## Atp5pb – ATP synthase subunit b in Ictidomys tridecemlineatus

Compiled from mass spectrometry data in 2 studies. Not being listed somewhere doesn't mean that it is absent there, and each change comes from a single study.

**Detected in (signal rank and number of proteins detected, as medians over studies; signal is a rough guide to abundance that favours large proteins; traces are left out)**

* skeletal muscle fibers [#87 of 2600 (1 study)]

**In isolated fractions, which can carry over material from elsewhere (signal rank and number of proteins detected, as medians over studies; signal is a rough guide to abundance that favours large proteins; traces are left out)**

* quadriceps muscle, organelle-enriched fraction [#23 of 78 (1 study)]
* heart, organelle-enriched fraction [#29 of 110 (1 study)]